# Metabolites identified in herbarium specimens of Solanum pseudoquina

Extracts were made from dried herbarium sheets of Solanum pseudoquina held in a Brazilian collection and analysed by LC-MS/MS, with compounds named by matching fragment spectra to libraries. Many Solanum species make steroidal saponins and glycoalkaloids, whose aglycones can be picked up by such screens.

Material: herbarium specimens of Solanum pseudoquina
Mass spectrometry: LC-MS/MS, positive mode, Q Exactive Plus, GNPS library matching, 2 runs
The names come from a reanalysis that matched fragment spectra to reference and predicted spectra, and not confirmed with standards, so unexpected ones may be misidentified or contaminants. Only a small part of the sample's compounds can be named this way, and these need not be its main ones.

Arginine: identified in 2 of 2 runs; Loliolide: identified in 2 of 2 runs; Tetrahydroharman-3-carboxylic acid: identified in 2 of 2 runs; Caffeoylputrescine: identified in 1 of 2 runs; Diosgenin: identified in 1 of 2 runs; Feruloylputrescine: identified in 1 of 2 runs; Glycyl-phenylalanine: identified in 1 of 2 runs; N-Acetyltryptophan: identified in 1 of 2 runs; Tyrosine: identified in 1 of 2 runs.

Diosgenin is a steroidal sapogenin best known from yams and also reported from some Solanum species. It is detected here alongside the putrescine amides caffeoylputrescine and feruloylputrescine. Amino acids and small peptides such as glycyl-phenylalanine likely reflect protein breakdown in the dried tissue.